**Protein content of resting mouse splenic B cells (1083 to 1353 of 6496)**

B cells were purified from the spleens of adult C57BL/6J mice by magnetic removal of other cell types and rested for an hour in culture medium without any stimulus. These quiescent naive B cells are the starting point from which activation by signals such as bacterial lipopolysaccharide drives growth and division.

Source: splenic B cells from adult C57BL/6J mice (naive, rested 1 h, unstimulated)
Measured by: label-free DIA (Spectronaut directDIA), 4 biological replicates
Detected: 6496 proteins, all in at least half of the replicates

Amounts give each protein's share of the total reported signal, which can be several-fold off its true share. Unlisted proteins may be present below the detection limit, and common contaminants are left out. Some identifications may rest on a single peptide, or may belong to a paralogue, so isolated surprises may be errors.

rank	gene	name	share (ppm)
1083	C1qbp	Complement component 1 Q subcomponent-binding protein, mitochondrial	130
1084	Sfxn1	Sideroflexin-1	130
1085	Adss2	Adenylosuccinate synthetase isozyme 2	130
1086	Eif3d	Eukaryotic translation initiation factor 3 subunit D	130
1087	Dctn2	Dynactin subunit 2	130
1088	Selenoh	Selenoprotein H	130
1089	Cmpk2	UMP-CMP kinase 2, mitochondrial	130
1090	Eif4b	Eukaryotic translation initiation factor 4B	130
1091	Dffa	DNA fragmentation factor subunit alpha	130
1092	RtcA	RNA 3'-terminal phosphate cyclase	130
1093	Rab4b	Ras-related protein Rab-4B	130
1094	Eps15l1	Epidermal growth factor receptor substrate 15-like 1	130
1095	Ap3b1	AP-3 complex subunit beta-1	130
1096	Crnkl1	Crooked neck-like protein 1	130
1097	Tmed9	Transmembrane emp24 domain-containing protein 9	130
1098	Eif3g	Eukaryotic translation initiation factor 3 subunit G	130
1099	Cul4b	Cullin-4B	130
1100	Rab18	Ras-related protein Rab-18	130
1101	Dnajb11	DnaJ homolog subfamily B member 11	130
1102	Mri1	Methylthioribose-1-phosphate isomerase	130
1103	Parp14	Protein mono-ADP-ribosyltransferase PARP14	130
1104	Sh3bgrl3	SH3 domain-binding glutamic acid-rich-like protein 3	130
1105	Akap13	A-kinase anchor protein 13	130
1106	Pum3	Pumilio homolog 3	130
1107	Plek	Pleckstrin	130
1108	Gdi1	Rab GDP dissociation inhibitor alpha	130
1109	Rplp2	Large ribosomal subunit protein P2	130
1110	Pmpcb	Mitochondrial-processing peptidase subunit beta	130
1111	Hspa1b	Heat shock 70 kDa protein 1B	130
1112	G3bp1	Ras GTPase-activating protein-binding protein 1	130
1113	Cherp	Calcium homeostasis endoplasmic reticulum protein	130
1114	Arf6	ADP-ribosylation factor 6	130
1115	Dpm1	Dolichol-phosphate mannosyltransferase subunit 1	130
1116	Nup107	Nuclear pore complex protein Nup107	130
1117	Ehd4	EH domain-containing protein 4	130
1118	Stt3b	Dolichyl-diphosphooligosaccharide--protein glycosyltransferase subunit STT3B	130
1119	Card11	Caspase recruitment domain-containing protein 11	130
1120	Spcs3	Signal peptidase complex subunit 3	130
1121	Arhgef6	Rho guanine nucleotide exchange factor 6	130
1122	Cox6b1	Cytochrome c oxidase subunit 6B1	130
1123	Irag2	Inositol 1,4,5-triphosphate receptor associated 2	130
1124	Atxn2l	Ataxin-2-like protein	130
1125	Ddx47	Probable ATP-dependent RNA helicase DDX47	130
1126	Pik3r4	Phosphoinositide 3-kinase regulatory subunit 4	130
1127	Ddx18	ATP-dependent RNA helicase DDX18	130
1128	Manf	Mesencephalic astrocyte-derived neurotrophic factor	130
1129	Septin6	Septin-6	120
1130	Evl	Ena/VASP-like protein	120
1131	Ppp2r2a	Serine/threonine-protein phosphatase 2A 55 kDa regulatory subunit B alpha isoform	120
1132	Hnrnph2	Heterogeneous nuclear ribonucleoprotein H2	120
1133	Abcf1	ATP-binding cassette sub-family F member 1	120
1134	Sltm	SAFB-like transcription modulator	120
1135	Eif3h	Eukaryotic translation initiation factor 3 subunit H	120
1136	Rad23b	UV excision repair protein RAD23 homolog B	120
1137	Hexb	Beta-hexosaminidase subunit beta	120
1138	Stat5b	Signal transducer and activator of transcription 5B	120
1139	Rpia	Ribose-5-phosphate isomerase	120
1140	Copg1	Coatomer subunit gamma-1	120
1141	Ago1	Protein argonaute-1	120
1142	Nars1	Asparagine--tRNA ligase, cytoplasmic	120
1143	Wdr82	WD repeat-containing protein 82	120
1144	Zc3h11a	Zinc finger CCCH domain-containing protein 11A	120
1145	Sar1b	Small COPII coat GTPase SAR1B	120
1146	Scp2	Sterol carrier protein 2	120
1147	Umps	Uridine 5'-monophosphate synthase	120
1148	Cd37	Leukocyte antigen CD37	120
1149	Cul3	Cullin-3	120
1150	Cd79b	B-cell antigen receptor complex-associated protein beta chain	120
1151	Nop2	28S rRNA (cytosine-C(5))-methyltransferase	120
1152	Mrto4	mRNA turnover protein 4 homolog	120
1153	Rap1gds1	Rap1 GTPase-GDP dissociation stimulator 1	120
1154	Zfr	Zinc finger RNA-binding protein	120
1155	Eif6	Eukaryotic translation initiation factor 6	120
1156	Nup214	Nuclear pore complex protein Nup214	120
1157	Fdxr	NADPH:adrenodoxin oxidoreductase, mitochondrial	120
1158	Fam98b	Protein FAM98B	120
1159	Flnb	Filamin-B	120
1160	Rab3gap2	Rab3 GTPase-activating protein non-catalytic subunit	120
1161	Arid1b	AT-rich interactive domain-containing protein 1B	120
1162	Ndufa10	NADH dehydrogenase [ubiquinone] 1 alpha subcomplex subunit 10, mitochondrial	120
1163	Pafah1b3	Platelet-activating factor acetylhydrolase IB subunit alpha1	120
1164	Herc4	Probable E3 ubiquitin-protein ligase HERC4	120
1165	Cul5	Cullin-5	120
1166	Zmpste24	CAAX prenyl protease 1 homolog	120
1167	Hmgb3	High mobility group protein B3	120
1168	Cdc40	Pre-mRNA-processing factor 17	120
1169	Ints1	Integrator complex subunit 1	120
1170	Ckap4	Cytoskeleton-associated protein 4	120
1171	Pcca	Propionyl-CoA carboxylase alpha chain, mitochondrial	120
1172	Ifi211	Interferon-activable protein 211	120
1173	Gatad2a	Transcriptional repressor p66 alpha	120
1174	Sugt1	Protein SGT1 homolog	120
1175	Tut4	Terminal uridylyltransferase 4	120
1176	Gatad2b	Transcriptional repressor p66-beta	120
1177	Pelp1	Proline-, glutamic acid- and leucine-rich protein 1	120
1178	Arfgef1	Brefeldin A-inhibited guanine nucleotide-exchange protein 1	120
1179	Hdgfl2	Hepatoma-derived growth factor-related protein 2	120
1180	Eed	Polycomb protein EED	120
1181	Mob1b	MOB kinase activator 1B	120
1182	Ctss	Cathepsin S	120
1183	Afg3l2	Mitochondrial inner membrane m-AAA protease component AFG3L2	120
1184	Pycr2	Pyrroline-5-carboxylate reductase 2	120
1185	Ablim1	Actin-binding LIM protein 1	120
1186	Rbm12	RNA-binding protein 12	120
1187	Larp7	La-related protein 7	120
1188	Grpel1	GrpE protein homolog 1, mitochondrial	120
1189	Rufy1	RUN and FYVE domain-containing protein 1	120
1190	Eif4h	Eukaryotic translation initiation factor 4H	120
1191	Xrcc5	X-ray repair cross-complementing protein 5	120
1192	Rbm26	RNA-binding protein 26	120
1193	Srp68	Signal recognition particle subunit SRP68	120
1194	Cyp4f3	Cytochrome P450 4F3	120
1195	Anxa4	Annexin A4	120
1196	Stx7	Syntaxin-7	120
1197	Psma5	Proteasome subunit alpha type-5	120
1198	Parp3	Protein mono-ADP-ribosyltransferase PARP3	120
1199	Copg2	Coatomer subunit gamma-2	120
1200	Pqbp1	Polyglutamine-binding protein 1	120
1201	Ctps2	CTP synthase 2	120
1202	Actr1a	Alpha-centractin	120
1203	Fnbp1	Formin-binding protein 1	120
1204	Kmo	Kynurenine 3-monooxygenase	120
1205	Eif5	Eukaryotic translation initiation factor 5	120
1206	Cdkn2aip	CDKN2A-interacting protein	110
1207	Ankfy1	Rabankyrin-5	110
1208	Dpf2	Zinc finger protein ubi-d4	110
1209	FAM120A	Constitutive coactivator of PPAR-gamma-like protein 1	110
1210	Snx9	Sorting nexin-9	110
1211	Lrrc47	Leucine-rich repeat-containing protein 47	110
1212	Adsl	Adenylosuccinate lyase	110
1213	Sec61b	Protein transport protein Sec61 subunit beta	110
1214	Esyt2	Extended synaptotagmin-2	110
1215	Rbm6	Q5MKIAA4015 protein	110
1216	Hsd17b4	Peroxisomal multifunctional enzyme type 2	110
1217	Ddx19a	ATP-dependent RNA helicase DDX19A	110
1218	Ndufs3	NADH dehydrogenase [ubiquinone] iron-sulfur protein 3, mitochondrial	110
1219	Sash3	SAM and SH3 domain-containing protein 3	110
1220	Brd2	Bromodomain-containing protein 2	110
1221	Qdpr	Dihydropteridine reductase	110
1222	Tbc1d10c	Carabin	110
1223	Vps4b	Vacuolar protein sorting-associated protein 4B	110
1224	Chchd3	MICOS complex subunit Mic19	110
1225	Nampt	Nicotinamide phosphoribosyltransferase	110
1226	Akap8	A-kinase anchor protein 8	110
1227	Pi4ka	Phosphatidylinositol 4-kinase alpha	110
1228	Nup160	Nuclear pore complex protein Nup160	110
1229	Txnrd1	Thioredoxin reductase 1, cytoplasmic	110
1230	Dbt	Lipoamide acyltransferase component of branched-chain alpha-keto acid dehydrogenase complex, mitochondrial	110
1231	Nvl	Nuclear valosin-containing protein-like	110
1232	Tfip11	Tuftelin-interacting protein 11	110
1233	Vrk3	Serine/threonine-protein kinase VRK3	110
1234	Csde1	Cold shock domain-containing protein E1	110
1235	Itgb2	Integrin beta-2	110
1236	Ecpas	Proteasome adapter and scaffold protein ECM29	110
1237	Cops4	COP9 signalosome complex subunit 4	110
1238	Ufl1	E3 UFM1-protein ligase 1	110
1239	Atl3	Atlastin-3	110
1240	Srp72	F8Signal recognition particle subunit SRP72	110
1241	Plac8	Placenta-specific gene 8 protein	110
1242	Ssr4	Translocon-associated protein subunit delta	110
1243	Prkd2	Serine/threonine-protein kinase D2	110
1244	Tlr9	Toll-like receptor 9	110
1245	Edf1	Endothelial differentiation-related factor 1	110
1246	Ints3	Integrator complex subunit 3	110
1247	Mesd	LRP chaperone MESD	110
1248	Rab5c	Ras-related protein Rab-5C	110
1249	Cmas	N-acylneuraminate cytidylyltransferase	110
1250	Uqcrb	Cytochrome b-c1 complex subunit 7	110
1251	Bcas2	Pre-mRNA-splicing factor SPF27	110
1252	Apbb1ip	Amyloid beta A4 precursor protein-binding family B member 1-interacting protein	110
1253	Myg1	MYG1 exonuclease	110
1254	Pfkl	ATP-dependent 6-phosphofructokinase, liver type	110
1255	Psmd7	26S proteasome non-ATPase regulatory subunit 7	110
1256	Cutc	Copper homeostasis protein cutC homolog	110
1257	Nucb1	Nucleobindin-1	110
1258	Blnk	B-cell linker protein	110
1259	Etfdh	Electron transfer flavoprotein-ubiquinone oxidoreductase, mitochondrial	110
1260	Psmb2	Proteasome subunit beta type-2	110
1261	Ebna1bp2	Probable rRNA-processing protein EBP2	110
1262	Acsl5	Long-chain-fatty-acid--CoA ligase 5	110
1263	Vac14	Protein VAC14 homolog	110
1264	Agk	Acylglycerol kinase, mitochondrial	110
1265	Dnttip2	Deoxynucleotidyltransferase terminal-interacting protein 2	110
1266	Cbr1	Carbonyl reductase [NADPH] 1	110
1267	Syne3	Nesprin-3	110
1268	Stat6	Signal transducer and transcription activator 6	110
1269	Gna13	Guanine nucleotide-binding protein subunit alpha-13	110
1270	Jak1	Tyrosine-protein kinase JAK1	110
1271	Apeh	Acylamino-acid-releasing enzyme	110
1272	Akr1a1	Aldo-keto reductase family 1 member A1	110
1273	Ncf4	Neutrophil cytosol factor 4	110
1274	Tbl3	Transducin beta-like protein 3	110
1275	Rela	Transcription factor p65	110
1276	Adprh	ADP-ribosylhydrolase ARH1	110
1277	Ube2k	Ubiquitin-conjugating enzyme E2 K	110
1278	Cobll1	Cordon-bleu protein-like 1	110
1279	Ehd3	EH domain-containing protein 3	110
1280	Blvra	Biliverdin reductase A	110
1281	Echs1	Enoyl-CoA hydratase, mitochondrial	110
1282	Cnbp	CCHC-type zinc finger nucleic acid binding protein	110
1283	Apobec3	DNA dC->dU-editing enzyme APOBEC-3	110
1284	Dhx8	ATP-dependent RNA helicase DHX8	100
1285	Gmip	GEM-interacting protein	100
1286	Ap3d1	AP-3 complex subunit delta-1	100
1287	Apmap	Adipocyte plasma membrane-associated protein	100
1288	Rbm10	RNA-binding protein 10	100
1289	Cast	Calpastatin	100
1290	Cpne3	Copine-3	100
1291	Chtop	Chromatin target of PRMT1 protein	100
1292	Oxct1	Succinyl-CoA:3-ketoacid coenzyme A transferase 1, mitochondrial	100
1293	Tsnax	Translin-associated protein X	100
1294	H1-0	Histone H1.0	100
1295	Gtf2b	Transcription initiation factor IIB	100
1296	Galnt1	Polypeptide N-acetylgalactosaminyltransferase 1	100
1297	Atad2b	E9ATPase family, AAA domain containing 2B	100
1298	Atp5f1e	ATP synthase F(1) complex subunit epsilon, mitochondrial	100
1299	Dok3	Docking protein 3	100
1300	Phf2	Lysine-specific demethylase PHF2	100
1301	Stk3	Serine/threonine-protein kinase 3	100
1302	Jup	Junction plakoglobin	100
1303	Lap3	Cytosol aminopeptidase	100
1304	Ranbp3	Ran-binding protein 3	100
1305	Psmd14	26S proteasome non-ATPase regulatory subunit 14	100
1306	Napa	Alpha-soluble NSF attachment protein	100
1307	Rbmxl1	RNA binding motif protein, X-linked-like-1	100
1308	Rassf2	Ras association domain-containing protein 2	100
1309	Rtf1	RNA polymerase-associated protein RTF1 homolog	100
1310	Pld4	5'-3' exonuclease PLD4	100
1311	Vapb	Vesicle-associated membrane protein-associated protein B	100
1312	Tbc1d1	TBC1 domain family member 1	100
1313	Chmp1b1	Charged multivesicular body protein 1B1	100
1314	Wdr5	WD repeat-containing protein 5	100
1315	Crebrf	CREB3 regulatory factor	100
1316	Rnf20	E3 ubiquitin-protein ligase BRE1A	100
1317	Srp54	Signal recognition particle subunit SRP54	100
1318	Lrrfip1	Leucine-rich repeat flightless-interacting protein 1	100
1319	Tpd52	Tumor protein D52	100
1320	Xrcc6	X-ray repair cross-complementing protein 6	100
1321	Snx1	Sorting nexin-1	100
1322	Eif4g3	Eukaryotic translation initiation factor 4 gamma 3	100
1323	Zc3hav1	Zinc finger CCCH-type antiviral protein 1	100
1324	Arl8a	ADP-ribosylation factor-like protein 8A	100
1325	Ndufs7	NADH dehydrogenase [ubiquinone] iron-sulfur protein 7, mitochondrial	100
1326	Gtf2i	General transcription factor II-I	100
1327	Surf6	Surfeit locus protein 6	100
1328	Hm13	Signal peptide peptidase	99
1329	Papola	Poly(A) polymerase alpha	99
1330	Pkn1	Serine/threonine-protein kinase N1	99
1331	Eral1	GTPase Era, mitochondrial	99
1332	Slc4a1ap	E9Solute carrier family 4 (anion exchanger), member 1, adaptor protein	99
1333	U2af1l4	Splicing factor U2AF 26 kDa subunit	99
1334	Rbbp5	Retinoblastoma-binding protein 5	99
1335	Bop1	Ribosome biogenesis protein BOP1	99
1336	Dip2b	Disco-interacting protein 2 homolog B	99
1337	Senp7	Sentrin-specific protease 7	99
1338	Pfkp	ATP-dependent 6-phosphofructokinase, platelet type	99
1339	Eif2s3x	Eukaryotic translation initiation factor 2 subunit 3, X-linked	99
1340	Ppp1r8	Nuclear inhibitor of protein phosphatase 1	98
1341	Wars1	Tryptophan--tRNA ligase, cytoplasmic	98
1342	Cggbp1	CGG triplet repeat-binding protein 1	98
1343	H2-DMb1	Class II histocompatibility antigen, M beta 1 chain	98
1344	Gak	Cyclin-G-associated kinase	98
1345	Ncoa5	Nuclear receptor coactivator 5	98
1346	Casp1	Caspase-1	98
1347	Acox3	Peroxisomal acyl-coenzyme A oxidase 3	98
1348	Tpd52l2	Tumor protein D54	98
1349	Srsf11	E9Q6Serine and arginine-rich splicing factor 11	98
1350	Pmpca	Mitochondrial-processing peptidase subunit alpha	98
1351	Cab39	Calcium-binding protein 39	98
1352	Gimap8	GTPase IMAP family member 8	97
1353	Sec23b	Protein transport protein Sec23B	97